== Protein PilG (pilG), Pseudomonas aeruginosa ==

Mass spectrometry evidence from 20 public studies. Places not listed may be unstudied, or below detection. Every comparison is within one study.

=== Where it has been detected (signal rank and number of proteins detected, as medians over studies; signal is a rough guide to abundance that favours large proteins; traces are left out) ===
cultured cells (Pseudomonas aeruginosa with Pseudomonas phage phiKZ); rank 570 of 3300 (1 study)
intracellular in epithelial cells (Pseudomonas aeruginosa with Homo sapiens); rank 790 of 4200 (1 study)
cultured cells (Pseudomonas aeruginosa with Achromobacter xylosoxidans); rank 380 of 840 (1 study)
cultured cells; rank 780 of 2700 (15 studies, middle half 670 to 910)

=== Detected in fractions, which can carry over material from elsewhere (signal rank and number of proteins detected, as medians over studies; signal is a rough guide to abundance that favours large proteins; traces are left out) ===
cultured cells, membranes; rank 360 of 3600 (1 study)
cultured cells, soluble fraction; rank 390 of 2200 (1 study)

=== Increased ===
SsoPox W263I lactonase vs inactive SsoPox 5A8 [Pseudomonas aeruginosa PA14 cultures]: 2.5-fold (n=4)
nutrient-replete growth vs 48 h nitrogen starvation [Pseudomonas aeruginosa UCBPP-PA14 cells in MOPS minimal medium]: 3.1-fold (n=4)
10 µM D3 vs DMSO [Pseudomonas aeruginosa PAO1 cells]: 1.8-fold (n=4)

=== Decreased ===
carbenicillin (4 h) vs untreated 4 h control [Pseudomonas aeruginosa clinical isolate LESB58 grown in cation-adjusted Mueller-Hinton broth]: 2.4-fold (n=4)

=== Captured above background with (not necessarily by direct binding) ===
heme probe IW39 vs DMSO, cells grown in minimal medium [probe-labelled, biotin-enriched proteins from Pseudomonas aeruginosa PAO1 cells]: 2.7-fold (n=4)
heme probe IW02 vs DMSO [probe-labelled, biotin-enriched proteins from Pseudomonas aeruginosa PAO1 cells]: 2.1-fold (n=4)